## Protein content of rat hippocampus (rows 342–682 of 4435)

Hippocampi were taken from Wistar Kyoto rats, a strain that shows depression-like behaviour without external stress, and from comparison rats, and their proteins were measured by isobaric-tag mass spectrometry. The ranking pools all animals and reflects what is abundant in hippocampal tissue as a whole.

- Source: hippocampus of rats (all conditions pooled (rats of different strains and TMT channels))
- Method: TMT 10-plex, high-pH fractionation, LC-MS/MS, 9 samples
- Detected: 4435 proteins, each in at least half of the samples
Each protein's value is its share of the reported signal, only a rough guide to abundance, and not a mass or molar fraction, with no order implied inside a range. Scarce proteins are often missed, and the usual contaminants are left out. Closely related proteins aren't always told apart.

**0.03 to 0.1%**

| Symbol | Protein |
| --- | --- |
| A0A140TAA1 |  |
| Aak1 | AP2-associated protein kinase 1 |
| Abat | 4-aminobutyrate aminotransferase, mitochondrial |
| Acot9 | Acyl-CoA thioesterase 9 |
| Actn2 | Actinin alpha 2 |
| Actn4 | Actinin alpha 4 |
| Actr1b | Beta-centractin |
| Actr2 | Actin-related protein 2 |
| Add2 | Beta-adducin |
| Adh5 | Alcohol dehydrogenase class-3 |
| Afg3l2 | AFG3 like matrix AAA peptidase subunit 2 |
| Agl | Glycogen debranching enzyme |
| Ahcy | Adenosylhomocysteinase |
| Ahsa1 | Activator of 90 kDa heat shock protein ATPase homolog 1 |
| Akr1a1 | Aldo-keto reductase family 1 member A1 |
| Aldh1l1 | Cytosolic 10-formyltetrahydrofolate dehydrogenase |
| Aldh5a1 | Succinate-semialdehyde dehydrogenase, mitochondrial |
| Aldh6a1 | Methylmalonate-semialdehyde/malonate-semialdehyde dehydrogenase [acylating], mitochondrial |
| Anp32a | Acidic leucine-rich nuclear phosphoprotein 32 family member A |
| Aqp4 | Aquaporin-4 |
| Arf1/Arf3/Arf2 | ADP-ribosylation factor 1 |
| Arhgdia | Rho GDP-dissociation inhibitor 1 |
| Arpc4 |  |
| Atic | Bifunctional purine biosynthesis protein ATIC |
| Atl1 | Atlastin-1 |
| Atp6v1d | V-type proton ATPase subunit D |
| Bcap31 |  |
| Bcas1 | Brain enriched myelin associated protein 1 |
| Blvrb |  |
| Ca2 | Carbonic anhydrase 2 |
| Cadm2 | Cell adhesion molecule 2 |
| Calb1 | Calbindin |
| Cap1 | Adenylyl cyclase-associated protein 1 |
| Cdc42 | Cell division control protein 42 homolog |
| Chchd6 | MICOS complex subunit Mic25 |
| Cisd1 | CDGSH iron-sulfur domain-containing protein 1 |
| Clip2 | CAP-Gly domain-containing linker protein 2 |
| Cltb | Clathrin light chain B |
| Cox5a | Cytochrome c oxidase subunit 5A, mitochondrial |
| Cox7a2l | Cytochrome c oxidase subunit 7A2-like, mitochondrial |
| Cplx2 | Complexin-2 |
| Cpne7 | Copine-7 |
| Crmp1 | Dihydropyrimidinase-related protein 1 |
| Ctbp1 | C-terminal-binding protein 1 |
| Ctnnb1 | Catenin beta-1 |
| Cul3 | Cullin-3 |
| Cyrib | Fam49b protein |
| Dbi | Acyl-CoA-binding protein |
| Dclk1 | Doublecortin-like kinase 1 |
| Ddb1 | DNA damage-binding protein 1 |
| Dlg2 | Disks large homolog 2 |
| Dlg4 | Disks large homolog 4 |
| Dnm3 | Dynamin-3 |
| Dpp6 | A-type potassium channel modulatory protein DPP6 |
| Dst | Dystonin |
| Eea1 | Early endosome antigen 1 |
| Efhd2 | EF-hand domain-containing protein D2 |
| Eif4a2 | Eukaryotic initiation factor 4A-II |
| Eif4g1 | Eukaryotic translation initiation factor 4 gamma 1 |
| Elob | Elongin-B |
| Ensa | Alpha-endosulfine |
| Epb41l2 | Erythrocyte membrane protein band 4.1-like 2 |
| Epn1 | Epsin-1 |
| Eprs1 | Bifunctional glutamate/proline--tRNA ligase |
| Eps15l1 | Epidermal growth factor receptor substrate 15-like 1 |
| Erc2 | ERC protein 2 |
| Etfa | Electron transfer flavoprotein subunit alpha, mitochondrial |
| Etfdh | Electron transfer flavoprotein-ubiquinone oxidoreductase, mitochondrial |
| Ezr | Ezrin |
| Fabp5 | Fatty acid-binding protein 5 |
| Fahd2a | Oxaloacetate tautomerase Fahd2a, mitochondrial |
| Flot1 | Flotillin-1 |
| G6pdx | Glucose-6-phosphate 1-dehydrogenase |
| Gad2 | Glutamate decarboxylase 2 |
| Gars1 | Glycine--tRNA ligase |
| Gdap1 | Ganglioside-induced differentiation-associated protein 1 |
| Glo1 | Lactoylglutathione lyase |
| Gnaq | Guanine nucleotide-binding protein G(q) subunit alpha |
| Gng2 | Guanine nucleotide-binding protein subunit gamma |
| Gpd1l | Glycerol-3-phosphate dehydrogenase [NAD(+)] |
| Gpd2 | Glycerol-3-phosphate dehydrogenase, mitochondrial |
| Gsn | Gelsolin |
| Hadha | Trifunctional enzyme subunit alpha, mitochondrial |
| Hadhb | Trifunctional enzyme subunit beta, mitochondrial |
| Hapln1 | Hyaluronan and proteoglycan link protein 1 |
| Hint1 | Adenosine 5'-monophosphoramidase HINT1 |
| Hmgb1 | High mobility group protein B1 |
| Hnrnph2 | Heterogeneous nuclear ribonucleoprotein H2 |
| Hnrnpl | Heterogeneous nuclear ribonucleoprotein L |
| Hnrnpm | Heterogeneous nuclear ribonucleoprotein M |
| Hnrnpu | Heterogeneous nuclear ribonucleoprotein U |
| Hprt1 | Hypoxanthine-guanine phosphoribosyltransferase |
| Idh1 | Isocitrate dehydrogenase [NADP] cytoplasmic |
| Idh2 | Isocitrate dehydrogenase [NADP], mitochondrial |
| Idh3g | Isocitrate dehydrogenase [NAD] subunit gamma 1, mitochondrial |
| Iqsec1 | IQ motif and SEC7 domain-containing protein 1 |
| Iqsec3 | IQ motif and SEC7 domain-containing protein 3 |
| Itpka | Inositol-trisphosphate 3-kinase A |
| Ivd | Isovaleryl-CoA dehydrogenase, mitochondrial |
| Kcnab2 | Voltage-gated potassium channel subunit beta-2 |
| Kif5c | Kinesin heavy chain isoform 5C |
| Kit | Tyrosine-protein kinase receptor |
| Klc1 | Kinesin light chain 1 |
| Kpnb1 | Importin subunit beta-1 |
| Lama5 | Laminin subunit alpha-5 |
| Lap3 | Cytosol aminopeptidase |
| Letm1 | Mitochondrial proton/calcium exchanger protein |
| Lgi1 | Leucine-rich glioma-inactivated protein 1 |
| Lmna | Prelamin-A/C |
| Lrp1 | Prolow-density lipoprotein receptor-related protein 1 |
| Ly6h | Lymphocyte antigen 6H |
| Lypla2 | Acyl-protein thioesterase 2 |
| Maob | Amine oxidase [flavin-containing] B |
| Map4 | Microtubule-associated protein |
| Mapk1 | Mitogen-activated protein kinase 1 |
| Matr3 | Matrin-3 |
| Me3 | Malic enzyme |
| Mog | Myelin-oligodendrocyte glycoprotein |
| Myh9 | Myosin-9 |
| Napg | Gamma-soluble NSF attachment protein |
| Ndufa10 | NADH dehydrogenase [ubiquinone] 1 alpha subcomplex subunit 10, mitochondrial |
| Ndufa4 |  |
| Ndufb7 | NADH dehydrogenase [ubiquinone] 1 beta subcomplex subunit 7 |
| Ndufs4 | NADH dehydrogenase [ubiquinone] iron-sulfur protein 4, mitochondrial |
| Ndufs7 |  |
| Ndufs8 | NADH dehydrogenase [ubiquinone] iron-sulfur protein 8, mitochondrial |
| Neto1 | Neuropilin and tolloid-like protein 1 |
| Nipsnap1 | Nipsnap homolog 1 |
| Nipsnap2 | Glioblastoma amplified sequence |
| Nnt | NAD(P) transhydrogenase, mitochondrial |
| Nptx1 | Neuronal pentraxin-1 |
| Nrgn | Neurogranin |
| Nt5dc3 | 5'-nucleotidase domain containing 3 |
| Ogdhl | 2-oxoglutarate dehydrogenase-like, mitochondrial |
| Omg | Oligodendrocyte-myelin glycoprotein |
| Otub1 | Ubiquitin thioesterase OTUB1 |
| Oxr1 | Oxidation resistance protein 1 |
| P56571 | ES1 protein homolog, mitochondrial |
| Pabpc1 | Polyadenylate-binding protein 1 |
| Pafah1b1 | Platelet-activating factor acetylhydrolase IB subunit alpha |
| Palm | Paralemmin-1 |
| Pcdh1 | Protocadherin 1 |
| Pdk3 |  |
| Pea15 | Astrocytic phosphoprotein PEA-15 |
| Pfn2 | Profilin-2 |
| Pgm2l1 | Phosphoglucomutase 2-like 1 |
| Phyhip | Phytanoyl-CoA hydroxylase-interacting protein |
| Pi4ka | Phosphatidylinositol 4-kinase alpha |
| Plxna4 | Plexin-A4 |
| Ppfia3 | Liprin-alpha-3 |
| Ppid | Peptidyl-prolyl cis-trans isomerase D |
| Ppp1r7 | Protein phosphatase 1 regulatory subunit 7 |
| Ppp1r9b | Neurabin-2 |
| Ppp5c | Serine/threonine-protein phosphatase 5 |
| Prdx3 | Thioredoxin-dependent peroxide reductase, mitochondrial |
| Prkar2b | cAMP-dependent protein kinase type II-beta regulatory subunit |
| Prkce | Protein kinase C epsilon type |
| Prnp | Major prion protein |
| Psmc3 | 26S proteasome regulatory subunit 6A |
| Psmd11 | 26S proteasome non-ATPase regulatory subunit 11 |
| Psmd2 | 26S proteasome non-ATPase regulatory subunit 2 |
| Ptk2b | Protein-tyrosine kinase 2-beta |
| Purb | Transcriptional regulator protein Pur-beta |
| Pygm | Glycogen phosphorylase, muscle form |
| Rab10 | Ras-related protein Rab-10 |
| Rab11b/Rab11a | Ras-related protein Rab-11B |
| Rack1 | Small ribosomal subunit protein RACK1 |
| Rad23b | UV excision repair protein RAD23 homolog B |
| Ran/Rasl2-9 | GTP-binding nuclear protein Ran |
| Rasal1 | RAS protein activator like 1 |
| Rbmxrtl/Rbmxl1 | RNA-binding motif protein, X chromosome retrogene-like |
| Reep5 | Receptor expression-enhancing protein 5 |
| Rhoa | Transforming protein RhoA |
| Rock2 | Rho-associated protein kinase 2 |
| Rpl26 | Large ribosomal subunit protein uL24 |
| Rpl5 | Large ribosomal subunit protein uL18 |
| Rps10 | Small ribosomal subunit protein eS10 |
| Rps16 | Small ribosomal subunit protein uS9 |
| Rps2 | Small ribosomal subunit protein uS5 |
| Rps24 | Small ribosomal subunit protein eS24 |
| Rps3 | Small ribosomal subunit protein uS3 |
| Rtn1 | Reticulon-1 |
| Rufy3 | Protein RUFY3 |
| Sars1 | Serine--tRNA ligase, cytoplasmic |
| Sbf1 | SET binding factor 1 |
| Sdhb | Succinate dehydrogenase [ubiquinone] iron-sulfur subunit, mitochondrial |
| Septin3 | Neuronal-specific septin-3 |
| Septin5 | Septin-5 |
| Septin9 | Septin-9 |
| Sfxn3 | Sideroflexin-3 |
| Sfxn5 | Sideroflexin-5 |
| Sgip1 | SH3-containing GRB2-like protein 3-interacting protein 1 |
| Shank1 | SH3 and multiple ankyrin repeat domains protein 1 |
| Slc12a5 | Solute carrier family 12 member 5 |
| Slc25a12 | Electrogenic aspartate/glutamate antiporter SLC25A12, mitochondrial |
| Snx12 | Sorting nexin 12 |
| Snx3 | Sorting nexin-3 |
| Sod1 | Superoxide dismutase [Cu-Zn] |
| Sod2 | Superoxide dismutase [Mn], mitochondrial |
| Sptb | Spectrin beta chain |
| Srgap3 | SLIT-ROBO Rho GTPase-activating protein 3 |
| Sri | LOC683667 protein |
| Srsf1 | Serine/arginine-rich splicing factor 1 |
| St13 | Hsc70-interacting protein |
| Suclg1 | Succinate--CoA ligase [ADP/GDP-forming] subunit alpha, mitochondrial |
| Sv2b | Synaptic vesicle glycoprotein 2B |
| Synpo | Synaptopodin |
| Taldo1 | Transaldolase |
| Tars1 | Threonine--tRNA ligase 1, cytoplasmic |
| Thop1 | Thimet oligopeptidase |
| Tmed10 | Transmembrane emp24 domain-containing protein 10 |
| Tpm4 | Tropomyosin alpha-4 chain |
| Tpp2 | Tripeptidyl-peptidase 2 |
| Tpt1 | Translationally-controlled tumor protein |
| Ttc12 | Tetratricopeptide repeat protein 12 |
| Tubb4a |  |
| Ugp2 | UTP--glucose-1-phosphate uridylyltransferase |
| Uso1 | General vesicular transport factor p115 |
| Usp5 | Ubiquitin carboxyl-terminal hydrolase |
| Usp9x | Ubiquitin carboxyl-terminal hydrolase |
| Utrn | Utrophin |
| Vapa | Vesicle-associated membrane protein-associated protein A |
| Vcan | Versican core protein |
| Vcl | Vinculin |
| Vps13d | Vacuolar protein sorting 13 homolog D |
| Vps35 | Vacuolar protein sorting-associated protein 35 |
| Wdr7 | WD repeat-containing protein 7 |
| Xpnpep1 | Xaa-Pro aminopeptidase 1 |
| Ykt6 | Synaptobrevin homolog YKT6 |

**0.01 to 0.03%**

| Gene | Protein name |
| --- | --- |
| A0A0G2JSW3 |  |
| Aco1 | Cytoplasmic aconitate hydratase |
| Acp1 | Low molecular weight phosphotyrosine protein phosphatase |
| Acp6 | Acid phosphatase 6, lysophosphatidic |
| Add3 | Gamma-adducin |
| Akr1b1 | Aldo-keto reductase family 1 member B1 |
| Aldh1b1 | Aldehyde dehydrogenase X, mitochondrial |
| Aldh7a1 | Alpha-aminoadipic semialdehyde dehydrogenase |
| Arf5 | ADP-ribosylation factor 5 |
| Asrgl1 | Isoaspartyl peptidase/L-asparaginase |
| Atp2b4 | Plasma membrane calcium-transporting ATPase 4 |
| Atp5mk | ATP synthase F(0) complex subunit k, mitochondrial |
| Atp6v1g2 | V-type proton ATPase subunit G |
| Atp6v1h | V-type proton ATPase subunit H |
| Cab39 | Calcium binding protein 39 |
| Cacybp | Calcyclin-binding protein |
| Cadm3 | Cell adhesion molecule 3 |
| Caskin1 | Caskin-1 |
| Cep170b | Centrosomal protein 170B |
| Ckap5 | Cytoskeleton-associated protein 5 |
| Clasp2 | CLIP-associating protein 2 |
| Cndp2 | Cytosolic non-specific dipeptidase |
| Cox5b | Cytochrome c oxidase subunit 5B, mitochondrial |
| Cracdl | CRACD like |
| Csrp1 | Cysteine and glycine-rich protein 1 |
| Ctnnd2 | Catenin delta 2 |
| Ddt | D-dopachrome decarboxylase |
| Ddx39b/Ddx39a | Spliceosome RNA helicase Ddx39b |
| Dlgap1 | Disks large-associated protein 1 |
| Dnajc11 |  |
| Dnajc6 | Auxilin |
| Dpp3 | Dipeptidyl peptidase 3 |
| Dstn | Destrin |
| Dync1li1 | Cytoplasmic dynein 1 light intermediate chain 1 |
| Eif3a | Eukaryotic translation initiation factor 3 subunit A |
| Erp44 |  |
| Exoc8 | Exocyst complex component 8 |
| Flot2 | Flotillin-2 |
| Git1 | ARF GTPase-activating protein GIT1 |
| Gnas | Guanine nucleotide-binding protein G(s) subunit alpha isoforms short |
| Gnaz | Guanine nucleotide-binding protein G(z) subunit alpha |
| Gnb5 | Guanine nucleotide-binding protein subunit beta-5 |
| Gpr158 | Metabotropic glycine receptor |
| Grin1 | Glutamate receptor ionotropic, NMDA 1 |
| Gsk3b | Glycogen synthase kinase-3 beta |
| Gstm5 | Glutathione S-transferase Mu 5 |
| Gstm7 | Glutathione S-transferase Mu 7 |
| Hnrnpa3 | Heterogeneous nuclear ribonucleoprotein A3 |
| Hnrnpr | Heterogeneous nuclear ribonucleoprotein Q |
| Hp | Haptoglobin |
| Hp1bp3 | Heterochromatin protein 1-binding protein 3 |
| Iars2 | Isoleucine--tRNA ligase, mitochondrial |
| Itpr1 | Inositol 1,4,5-trisphosphate-gated calcium channel ITPR1 |
| Itsn1 | Intersectin-1 |
| Khsrp | Far upstream element-binding protein 2 |
| Kif1a | Kinesin-like protein KIF1A |
| Kif2a | Kinesin-like protein KIF2A |
| Lonp1 | Lon protease homolog, mitochondrial |
| Mapre3 | Microtubule-associated protein RP/EB family member 3 |
| Me1 | NADP-dependent malic enzyme |
| Mif | Macrophage migration inhibitory factor |
| Mink1 | Misshapen-like kinase 1 |
| Myef2 | Myelin expression factor 2 |
| Ncam2 | Neural cell adhesion molecule 2 |
| Ncs1 | Neuronal calcium sensor 1 |
| Ndufa2 | NADH dehydrogenase [ubiquinone] 1 alpha subcomplex subunit 2 |
| Ndufc2 | NADH dehydrogenase [ubiquinone] 1 subunit C2 |
| Ndufv2 | NADH dehydrogenase [ubiquinone] flavoprotein 2, mitochondrial |
| Necap1 | Adaptin ear-binding coat-associated protein 1 |
| Negr1 | Neuronal growth regulator 1 |
| Nit1 | Deaminated glutathione amidase |
| Pafah1b2 | Platelet-activating factor acetylhydrolase IB subunit alpha2 |
| Pck2 | Phosphoenolpyruvate carboxykinase [GTP], mitochondrial |
| Pcsk1n | ProSAAS |
| Pdcd6ip | Programmed cell death 6-interacting protein |
| Pdxk | Pyridoxal kinase |
| Plppr4 | Phospholipid phosphatase-related protein type 4 |
| Plxna1 |  |
| Ppfia2 | PTPRF interacting protein alpha 2 |
| Ppp1ca | Serine/threonine-protein phosphatase PP1-alpha catalytic subunit |
| Ppp2ca | Serine/threonine-protein phosphatase 2A catalytic subunit alpha isoform |
| Prkacb | cAMP-dependent protein kinase catalytic subunit beta |
| Prpsap2 | Phosphoribosyl pyrophosphate synthase-associated protein 2 |
| Psmb2 | Proteasome subunit beta type-2 |
| Psmc1 | 26S proteasome regulatory subunit 4 |
| Psmd3 |  |
| Ptpn11 | Tyrosine-protein phosphatase non-receptor type 11 |
| Ptprz1 | Receptor-type tyrosine-protein phosphatase zeta |
| Rab3c | Ras-related protein Rab-3C |
| Rab3gap2 | Rab3 GTPase-activating protein non-catalytic subunit |
| Rnf14 |  |
| Rnpep | Aminopeptidase B |
| Rpl17 | Large ribosomal subunit protein uL22 |
| Rpl23a | Large ribosomal subunit protein uL23 |
| Rpl35a | Large ribosomal subunit protein eL33 |
| Rtn3 | Reticulon-3 |
| Scamp1 | Secretory carrier-associated membrane protein 1 |
| Scp2 | Sterol carrier protein 2 |
| Septin2 | Septin-2 |
| Serpinb6 |  |
| Sfxn1 | Sideroflexin-1 |
| Sirpa | Tyrosine-protein phosphatase non-receptor type substrate 1 |
| Slc12a2 | Solute carrier family 12 member 2 |
| Src | Proto-oncogene tyrosine-protein kinase Src |
| Sub1 | Activated RNA polymerase II transcriptional coactivator p15 |
| Tbcb | Tubulin-folding cofactor B |
| Txn | Thioredoxin |
| Ube2v2 | Ubiquitin-conjugating enzyme E2 variant 2 |
| Ubr4 | E3 ubiquitin-protein ligase UBR4 |
| Usp14 | Ubiquitin carboxyl-terminal hydrolase |
| Vamp2 | Vesicle-associated membrane protein 2 |
| Vdac3 | Non-selective voltage-gated ion channel VDAC3 |